== Cavia porcellus PDIA6 – Uncharacterized protein ==

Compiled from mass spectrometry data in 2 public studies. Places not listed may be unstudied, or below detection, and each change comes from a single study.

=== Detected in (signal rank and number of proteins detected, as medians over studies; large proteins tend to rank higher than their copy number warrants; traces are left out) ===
- sclera: no. 430 of 6100 (1 study)
- cochlea: no. 220 of 1300 (1 study)
- choroid: no. 530 of 6700 (1 study)
- retina: no. 670 of 6600 (1 study)